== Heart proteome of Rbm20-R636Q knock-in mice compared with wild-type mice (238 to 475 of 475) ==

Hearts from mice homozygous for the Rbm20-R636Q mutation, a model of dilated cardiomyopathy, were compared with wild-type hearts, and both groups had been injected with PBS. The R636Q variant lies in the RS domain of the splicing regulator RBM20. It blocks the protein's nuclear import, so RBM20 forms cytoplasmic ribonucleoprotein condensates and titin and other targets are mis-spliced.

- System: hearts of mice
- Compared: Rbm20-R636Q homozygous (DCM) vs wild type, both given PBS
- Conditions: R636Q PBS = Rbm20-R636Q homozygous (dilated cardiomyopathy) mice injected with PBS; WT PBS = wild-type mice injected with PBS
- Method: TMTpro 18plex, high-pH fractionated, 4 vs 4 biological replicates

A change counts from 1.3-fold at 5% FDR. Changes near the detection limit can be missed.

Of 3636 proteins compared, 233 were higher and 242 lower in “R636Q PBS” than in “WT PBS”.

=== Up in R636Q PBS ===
gene,protein id,description,fold change,same direction in
Ndrg4,Q8BTG7,Protein NDRG4,1.4-fold,4/4
Casp8ap2,Q9WUF3,CASP8-associated protein 2,1.4-fold,4/4
App,P12023,Amyloid-beta precursor protein,1.4-fold,4/4
Pofut2,Q8VHI3,GDP-fucose protein O-fucosyltransferase 2,1.4-fold,4/4
Cdipt,Q8VDP6,CDP-diacylglycerol--inositol 3-phosphatidyltransferase,1.4-fold,4/4
Brox,Q8K2Q7,BRO1 domain-containing protein BROX,1.4-fold,4/4
Mlf2,Q99KX1,Myeloid leukemia factor 2,1.4-fold,4/4
Lama5,Q61001,Laminin subunit alpha-5,1.4-fold,4/4
Ezr,P26040,Ezrin,1.4-fold,4/4
Dnajc10,Q9DC23,DnaJ homolog subfamily C member 10,1.4-fold,4/4
Efemp1,Q8BPB5,EGF-containing fibulin-like extracellular matrix protein 1,1.4-fold,4/4
Stbd1,Q8C7E7,Starch-binding domain-containing protein 1,1.4-fold,4/4
Lamb2,Q61292,Laminin subunit beta-2,1.4-fold,4/4
Mfap5,Q9QZJ6,Microfibrillar-associated protein 5,1.4-fold,4/4
Cspg4,Q8VHY0,Chondroitin sulfate proteoglycan 4,1.4-fold,4/4
Cyp2d22,Q9JKY7,Cytochrome P450,1.4-fold,4/4
Gng12,Q9DAS9,Guanine nucleotide-binding protein G(I)/G(S)/G(O) subunit gamma-12,1.4-fold,4/4
Emilin1,Q99K41,EMILIN-1,1.4-fold,4/4
Zw10,O54692,Centromere/kinetochore protein zw10 homolog,1.4-fold,4/4
Ank3,G5E8K5,Ankyrin-3,1.4-fold,4/4
Plscr3,Q9JIZ9,Phospholipid scramblase 3,1.4-fold,4/4
Rint1,Q8BZ36,RAD50-interacting protein 1,1.4-fold,4/4
Abhd16a,Q9Z1Q2,Phosphatidylserine lipase ABHD16A,1.4-fold,4/4
Dpysl3,Q62188,Dihydropyrimidinase-related protein 3,1.4-fold,4/4
Gpc1,Q9QZF2,Glypican-1,1.4-fold,4/4
Dnajb4,Q9D832,DnaJ homolog subfamily B member 4,1.4-fold,4/4
Ctsd,P18242,Cathepsin D,1.4-fold,4/4
Angptl2,Q9R045,Angiopoietin-related protein 2,1.4-fold,4/4
Tuba1c,P68373,Tubulin alpha-1C chain,1.4-fold,4/4
Hspb3,Q9QZ57,Heat shock protein beta-3,1.4-fold,4/4
Slc39a7,Q31125,Zinc transporter SLC39A7,1.4-fold,4/4
Tnxb,A0A5F8MPH8,Tenascin XB,1.4-fold,4/4
Mvp,Q9EQK5,Major vault protein,1.4-fold,4/4
Col15a1,O35206,Collagen alpha-1(XV) chain,1.4-fold,4/4
Tmed3,Q78IS1,Transmembrane emp24 domain-containing protein 3,1.4-fold,4/4
Bcam,Q9R069,Basal cell adhesion molecule,1.4-fold,4/4
Anxa4,P97429,Annexin A4,1.4-fold,4/4
Cyb5r3,Q9DCN2,NADH-cytochrome b5 reductase 3,1.4-fold,4/4
Styxl2,Q148W8,Serine/threonine/tyrosine-interacting-like protein 2,1.4-fold,4/4
Aldh3a2,P47740,Aldehyde dehydrogenase family 3 member A2,1.4-fold,4/4
Ikbip,Q9DBZ1,Inhibitor of nuclear factor kappa-B kinase-interacting protein,1.4-fold,4/4
Anxa7,Q07076,Annexin A7,1.4-fold,4/4
Adamtsl5,D3Z689,ADAMTS-like 5,1.4-fold,4/4
Ctsz,Q9WUU7,Cathepsin Z,1.4-fold,4/4
Efhd2,Q9D8Y0,EF-hand domain-containing protein D2,1.4-fold,4/4
Gde1,Q9JL56,Glycerophosphodiester phosphodiesterase 1,1.4-fold,4/4
Pgrmc1,O55022,Membrane-associated progesterone receptor component 1,1.4-fold,4/4
Lonp1,Q8CGK3,"Lon protease homolog, mitochondrial",1.4-fold,4/4
Tubb5,P99024,Tubulin beta-5 chain,1.4-fold,4/4
Them6,Q80ZW2,Protein THEM6,1.4-fold,4/4
Cdh2,P15116,Cadherin-2,1.4-fold,4/4
Crocc,Q8CJ40,Rootletin,1.4-fold,4/4
Strn,O55106,Striatin,1.4-fold,4/4
Ufsp2,Q99K23,Ufm1-specific protease 2,1.4-fold,4/4
Hsp90aa1,P07901,Heat shock protein HSP 90-alpha,1.4-fold,4/4
Anxa1,P10107,Annexin A1,1.4-fold,4/4
Stx18,Q8VDS8,Syntaxin-18,1.4-fold,4/4
Inpp5a,Q7TNC9,Inositol polyphosphate-5-phosphatase A,1.4-fold,4/4
Entpd2,O55026,Ectonucleoside triphosphate diphosphohydrolase 2,1.4-fold,4/4
Ghdc,Q99J23,GH3 domain-containing protein,1.4-fold,4/4
Bcap29,Q61334,B-cell receptor-associated protein 29,1.4-fold,4/4
Pkp2,Q9CQ73,Plakophilin-2,1.4-fold,4/4
Abra,Q8BUZ1,Actin-binding Rho-activating protein,1.4-fold,4/4
Rbm20,Q3UQS8,RNA-binding protein 20,1.4-fold,4/4
Bcap31,Q61335,B-cell receptor-associated protein 31,1.4-fold,4/4
Raph1,F2Z3U3,Ras association (RalGDS/AF-6) and pleckstrin homology domains 1,1.4-fold,4/4
Naalad2,Q9CZR2,N-acetylated-alpha-linked acidic dipeptidase 2,1.3-fold,4/4
Pacsin2,Q9WVE8,Protein kinase C and casein kinase substrate in neurons protein 2,1.3-fold,4/4
Chmp4b,Q9D8B3,Charged multivesicular body protein 4b,1.3-fold,4/4
Cpq,Q9WVJ3,Carboxypeptidase Q,1.3-fold,4/4
Sparc,P07214,SPARC,1.3-fold,4/4
Ipo4,Q8VI75,Importin-4,1.3-fold,4/4
Lemd2,Q6DVA0,LEM domain-containing protein 2,1.3-fold,4/4
Shroom3,Q9QXN0,Protein Shroom3,1.3-fold,4/4
Hsd17b12,O70503,Very-long-chain 3-oxoacyl-CoA reductase,1.3-fold,4/4
Mrc2,Q64449,C-type mannose receptor 2,1.3-fold,4/4
Arl6ip5,Q8R5J9,PRA1 family protein 3,1.3-fold,4/4
Sdcbp,O08992,Syntenin-1,1.3-fold,4/4
Tmem109,Q3UBX0,Voltage-gated monoatomic cation channel TMEM109,1.3-fold,4/4
Myd88,P22366,Myeloid differentiation primary response protein MyD88,1.3-fold,4/4
H6pd,Q8CFX1,GDH/6PGL endoplasmic bifunctional protein,1.3-fold,4/4
CEFIP,D3Z1D3,Cardiac-enriched FHL2-interacting protein,1.3-fold,4/4
Ephx1,Q9D379,Epoxide hydrolase 1,1.3-fold,4/4
Hspb2,Q99PR8,Heat shock protein beta-2,1.3-fold,4/4
Gdpd1,Q9CRY7,Lysophospholipase D GDPD1,1.3-fold,4/4
Col4a2,P08122,Collagen alpha-2(IV) chain,1.3-fold,4/4
Lmf2,Q8C3X8,Lipase maturation factor 2,1.3-fold,4/4
Ptbp2,Q91Z31,Polypyrimidine tract-binding protein 2,1.3-fold,4/4
Gpx3,P46412,Glutathione peroxidase 3,1.3-fold,4/4
Sdf2,Q9DCT5,Stromal cell-derived factor 2,1.3-fold,4/4
Erap1,Q9EQH2,Endoplasmic reticulum aminopeptidase 1,1.3-fold,4/4
Ogn,Q62000,Mimecan,1.3-fold,4/4
Scfd1,Q8BRF7,Sec1 family domain-containing protein 1,1.3-fold,4/4
Lmna,P48678,Prelamin-A/C,1.3-fold,4/4
S100a10,P08207,Protein S100-A10,1.3-fold,4/4
Ivns1abp,Q920Q8,Influenza virus NS1A-binding protein homolog,1.3-fold,4/4
Tmem43,Q9DBS1,Transmembrane protein 43,1.3-fold,4/4
Filip1,Q9CS72,Filamin-A-interacting protein 1,1.3-fold,4/4
Actn1,Q7TPR4,Alpha-actinin-1,1.3-fold,4/4
Snx4,Q91YJ2,Sorting nexin-4,1.3-fold,4/4
Selenof,Q9ERR7,Selenoprotein F,1.3-fold,4/4
Dnajb11,Q99KV1,DnaJ homolog subfamily B member 11,1.3-fold,4/4
Sec22b,O08547,Vesicle-trafficking protein SEC22b,1.3-fold,4/4
Pkn1,P70268,Serine/threonine-protein kinase N1,1.3-fold,4/4
Dynll1,P63168,"Dynein light chain 1, cytoplasmic",1.3-fold,4/4
Jup,Q02257,Junction plakoglobin,1.3-fold,4/4
Dnajc3,Q91YW3,DnaJ homolog subfamily C member 3,1.3-fold,4/4
Bnip1,Q6QD59,Vesicle transport protein SEC20,1.3-fold,4/4
Lin7c,O88952,Protein lin-7 homolog C,1.3-fold,4/4
Camk2g,Q923T9,Calcium/calmodulin-dependent protein kinase type II subunit gamma,1.3-fold,4/4
Myot,Q9JIF9,Myotilin,1.3-fold,4/4
Odr4,Q4PJX1,Protein odr-4 homolog,1.3-fold,4/4
Pura,P42669,Transcriptional activator protein Pur-alpha,1.3-fold,4/4
Aspn,Q99MQ4,Asporin,1.3-fold,4/4
Mdp1,Q9D967,Magnesium-dependent phosphatase 1,1.3-fold,4/4

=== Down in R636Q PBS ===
gene,protein id,description,fold change,same direction in
Ldhd,Q7TNG8,"Probable D-lactate dehydrogenase, mitochondrial",1.5-fold,4/4
Csnk2b,P67871,Casein kinase II subunit beta,1.5-fold,4/4
Rtn2,O70622,Reticulon-2,1.5-fold,4/4
Rtn4ip1,Q924D0,"NAD(P)H oxidoreductase RTN4IP1, mitochondrial",1.5-fold,4/4
Cox7a1,P56392,"Cytochrome c oxidase subunit 7A1, mitochondrial",1.5-fold,4/4
Pgm1,Q9D0F9,Phosphoglucomutase-1,1.5-fold,4/4
Hadha,Q8BMS1,"Trifunctional enzyme subunit alpha, mitochondrial",1.5-fold,4/4
Ndufaf3,Q9JKL4,NADH dehydrogenase [ubiquinone] 1 alpha subcomplex assembly factor 3,1.4-fold,4/4
Mb,P04247,Myoglobin,1.4-fold,4/4
Decr1,Q9CQ62,"2,4-dienoyl-CoA reductase [(3E)-enoyl-CoA-producing], mitochondrial",1.4-fold,4/4
Slc25a51,Q5HZI9,Mitochondrial nicotinamide adenine dinucleotide transporter SLC25A51,1.4-fold,4/4
Timmdc1,Q8BUY5,"Complex I assembly factor TIMMDC1, mitochondrial",1.4-fold,4/4
Cox5a,P12787,"Cytochrome c oxidase subunit 5A, mitochondrial",1.4-fold,4/4
Cmc2,Q8K199,COX assembly mitochondrial protein 2 homolog,1.4-fold,4/4
Ppif,Q99KR7,"Peptidyl-prolyl cis-trans isomerase F, mitochondrial",1.4-fold,4/4
Rpl3l,E9PWZ3,Large ribosomal subunit protein uL3-like,1.4-fold,4/4
Slc25a22,Q9D6M3,Mitochondrial glutamate carrier 1,1.4-fold,4/4
Naprt,Q8CC86,Nicotinate phosphoribosyltransferase,1.4-fold,4/4
Ndrg2,Q9QYG0,Protein NDRG2,1.4-fold,4/4
Pptc7,Q6NVE9,Protein phosphatase PTC7 homolog,1.4-fold,4/4
Gja1,P23242,Gap junction alpha-1 protein,1.4-fold,4/4
Coq5,Q9CXI0,"2-methoxy-6-polyprenyl-1,4-benzoquinol methylase, mitochondrial",1.4-fold,4/4
Fabp5,Q05816,Fatty acid-binding protein 5,1.4-fold,4/4
Mtfp1,Q9CRB8,Mitochondrial fission process protein 1,1.4-fold,4/4
Mdh1,P14152,"Malate dehydrogenase, cytoplasmic",1.4-fold,4/4
Slc25a13,Q9QXX4,"Electrogenic aspartate/glutamate antiporter SLC25A13, mitochondrial",1.4-fold,4/4
Aldh4a1,Q8CHT0,"Delta-1-pyrroline-5-carboxylate dehydrogenase, mitochondrial",1.4-fold,4/4
Bcl2l13,P59017,Bcl-2-like protein 13,1.4-fold,4/4
Sco2,Q8VCL2,"Protein SCO2 homolog, mitochondrial",1.4-fold,4/4
Ttr,P07309,Transthyretin,1.4-fold,4/4
Mmut,P16332,"Methylmalonyl-CoA mutase, mitochondrial",1.4-fold,4/4
Slc25a3,Q8VEM8,Solute carrier family 25 member 3,1.4-fold,4/4
Echs1,Q8BH95,"Enoyl-CoA hydratase, mitochondrial",1.4-fold,4/4
Coq9,Q8K1Z0,"Ubiquinone biosynthesis protein COQ9, mitochondrial",1.4-fold,4/4
Pygb,Q8CI94,"Glycogen phosphorylase, brain form",1.4-fold,4/4
Coq6,Q8R1S0,"Ubiquinone biosynthesis monooxygenase COQ6, mitochondrial",1.4-fold,4/4
Pgam2,O70250,Phosphoglycerate mutase 2,1.4-fold,4/4
Cox20,Q9D7J4,"Cytochrome c oxidase assembly protein COX20, mitochondrial",1.4-fold,4/4
Gstm5,P48774,Glutathione S-transferase Mu 5,1.4-fold,4/4
Sh3bgr,Q9WUZ7,SH3 domain-binding glutamic acid-rich protein,1.4-fold,4/4
Auh,Q9JLZ3,"Methylglutaconyl-CoA hydratase, mitochondrial",1.4-fold,4/4
Uqcc1,Q9CWU6,Ubiquinol-cytochrome c reductase complex assembly factor 1,1.4-fold,4/4
Timm13,P62075,Mitochondrial import inner membrane translocase subunit Tim13,1.4-fold,4/4
Pals2,Q9JLB0,Protein PALS2,1.4-fold,4/4
Rragc,Q99K70,Ras-related GTP-binding protein C,1.4-fold,4/4
Acss1,Q99NB1,"Acetyl-coenzyme A synthetase 2-like, mitochondrial",1.4-fold,4/4
Foxred1,Q3TQB2,FAD-dependent oxidoreductase domain-containing protein 1,1.4-fold,4/4
Sod2,P09671,"Superoxide dismutase [Mn], mitochondrial",1.4-fold,4/4
Gpd2,Q64521,"Glycerol-3-phosphate dehydrogenase, mitochondrial",1.4-fold,4/4
Tmem143,Q8VD26,Transmembrane protein 143,1.4-fold,4/4
Cacna2d1,O08532,Voltage-dependent calcium channel subunit alpha-2/delta-1,1.4-fold,4/4
Aldh5a1,Q8BWF0,"Succinate-semialdehyde dehydrogenase, mitochondrial",1.4-fold,4/4
Fn3k,Q9ER35,Fructosamine-3-kinase,1.4-fold,4/4
Mpc1,P63030,Mitochondrial pyruvate carrier 1,1.4-fold,4/4
Ech1,O35459,"Delta(3,5)-Delta(2,4)-dienoyl-CoA isomerase, mitochondrial",1.4-fold,4/4
Tfam,P40630,"Transcription factor A, mitochondrial",1.4-fold,4/4
Guf1,Q8C3X4,"Translation factor Guf1, mitochondrial",1.4-fold,4/4
Apip,Q9WVQ5,Methylthioribulose-1-phosphate dehydratase,1.4-fold,4/4
Kyat1,Q8BTY1,Kynurenine--oxoglutarate transaminase 1,1.4-fold,4/4
Ca14,Q9WVT6,Carbonic anhydrase 14,1.4-fold,4/4
Sik3,Q6P4S6,Serine/threonine-protein kinase SIK3,1.4-fold,4/4
Mterf2,Q8BKY8,"Transcription termination factor 2, mitochondrial",1.4-fold,4/4
Adsl,P54822,Adenylosuccinate lyase,1.4-fold,4/4
Mcur1,Q9CXD6,Mitochondrial calcium uniporter regulator 1,1.4-fold,4/4
Ptgr2,Q8VDQ1,Prostaglandin reductase 2,1.4-fold,4/4
Mif,P34884,Macrophage migration inhibitory factor,1.4-fold,4/4
Atad1,Q9D5T0,Outer mitochondrial transmembrane helix translocase,1.4-fold,4/4
Mcu,Q3UMR5,"Calcium uniporter protein, mitochondrial",1.4-fold,4/4
Akr1b1,P45376,Aldo-keto reductase family 1 member B1,1.4-fold,4/4
Nmnat3,Q99JR6,Nicotinamide/nicotinic acid mononucleotide adenylyltransferase 3,1.4-fold,4/4
Arl8b,Q9CQW2,ADP-ribosylation factor-like protein 8B,1.4-fold,4/4
Ccdc127,Q3TC33,Coiled-coil domain-containing protein 127,1.4-fold,4/4
Smtn,Q921U8,Smoothelin,1.4-fold,4/4
Eno3,P21550,Beta-enolase,1.4-fold,4/4
Pzp,Q61838,Pregnancy zone protein,1.4-fold,4/4
Me1,P06801,NADP-dependent malic enzyme,1.4-fold,4/4
Coq7,P97478,"NADPH-dependent 3-demethoxyubiquinone 3-hydroxylase, mitochondrial",1.4-fold,4/4
Pdhx,Q8BKZ9,"Pyruvate dehydrogenase protein X component, mitochondrial",1.4-fold,4/4
Adh5,P28474,Alcohol dehydrogenase class-3,1.4-fold,4/4
Ndufa3,Q9CQ91,NADH dehydrogenase [ubiquinone] 1 alpha subcomplex subunit 3,1.4-fold,4/4
Afg3l2,Q8JZQ2,Mitochondrial inner membrane m-AAA protease component AFG3L2,1.4-fold,4/4
Hspd1,P63038,"60 kDa heat shock protein, mitochondrial",1.4-fold,4/4
Timm44,O35857,Mitochondrial import inner membrane translocase subunit TIM44,1.3-fold,4/4
Acad12,D3Z7X0,"Acyl-Coenzyme A dehydrogenase family, member 12",1.3-fold,4/4
Clasp2,Q8BRT1,CLIP-associating protein 2,1.3-fold,4/4
Acad8,Q9D7B6,"Isobutyryl-CoA dehydrogenase, mitochondrial",1.3-fold,4/4
Ppfibp2,O35711,Liprin-beta-2,1.3-fold,4/4
Mrpl55,Q9CZ83,Large ribosomal subunit protein mL55,1.3-fold,4/4
Pc,Q05920,"Pyruvate carboxylase, mitochondrial",1.3-fold,4/4
Supv3l1,Q80YD1,"ATP-dependent RNA helicase SUPV3L1, mitochondrial",1.3-fold,4/4
Gpt,Q8QZR5,Alanine aminotransferase 1,1.3-fold,4/4
Gpd1l,Q3ULJ0,Glycerol-3-phosphate dehydrogenase 1-like protein,1.3-fold,4/4
Mpv17,P19258,Mitochondrial inner membrane protein Mpv17,1.3-fold,4/4
Q8WUR0,Q8WUR0,Protein C19orf12 homolog,1.3-fold,4/4
Ndufab1,Q9CR21,"Acyl carrier protein, mitochondrial",1.3-fold,4/4
Gpn1,Q8VCE2,GPN-loop GTPase 1,1.3-fold,4/4
Slc25a4,P48962,ADP/ATP translocase 1,1.3-fold,4/4
Acsl1,P41216,Long-chain-fatty-acid--CoA ligase 1,1.3-fold,4/4
Cd300lg,Q1ERP8,CMRF35-like molecule 9,1.3-fold,4/4
Nadk2,Q8C5H8,"NAD kinase 2, mitochondrial",1.3-fold,4/4
Fastkd2,Q922E6,"FAST kinase domain-containing protein 2, mitochondrial",1.3-fold,4/4
Ppp1r3a,Q99MR9,Protein phosphatase 1 regulatory subunit 3A,1.3-fold,4/4
Gstm7,Q80W21,Glutathione S-transferase Mu 7,1.3-fold,4/4
Etfb,Q9DCW4,Electron transfer flavoprotein subunit beta,1.3-fold,4/4
Oxsm,Q9D404,"3-oxoacyl-[acyl-carrier-protein] synthase, mitochondrial",1.3-fold,4/4
Atp5pf,P97450,"ATP synthase peripheral stalk subunit F6, mitochondrial",1.3-fold,4/4
Hsdl1,Q8BTX9,Inactive hydroxysteroid dehydrogenase-like protein 1,1.3-fold,4/4
Mri1,Q9CQT1,Methylthioribose-1-phosphate isomerase,1.3-fold,4/4
Pygm,Q9WUB3,"Glycogen phosphorylase, muscle form",1.3-fold,4/4
Mpc2,Q9D023,Mitochondrial pyruvate carrier 2,1.3-fold,4/4
Tmem126a,Q9D8Y1,Transmembrane protein 126A,1.3-fold,4/4
Coq8a,Q60936,"Atypical kinase COQ8A, mitochondrial",1.3-fold,4/4
Mtres1,Q9CQF4,Mitochondrial transcription rescue factor 1,1.3-fold,4/4
Rab21,P35282,Ras-related protein Rab-21,1.3-fold,4/4
Prkag1,O54950,5'-AMP-activated protein kinase subunit gamma-1,1.3-fold,4/4
Cox16,Q9CR63,"Cytochrome c oxidase assembly protein COX16 homolog, mitochondrial",1.3-fold,4/4
Fam136a,Q9CR98,Protein FAM136A,1.3-fold,4/4
Mylk3,Q3UIZ8,Myosin light chain kinase 3,1.3-fold,4/4
Adck1,Q9D0L4,AarF domain-containing protein kinase 1,1.3-fold,4/4
Uqcc2,Q9CQY6,Ubiquinol-cytochrome c reductase complex assembly factor 2,1.3-fold,4/4
Opa3,Q505D7,Optic atrophy 3 protein homolog,1.3-fold,4/4
Prkaa2,Q8BRK8,5'-AMP-activated protein kinase catalytic subunit alpha-2,1.3-fold,4/4
Phb1,P67778,Prohibitin 1,1.3-fold,4/4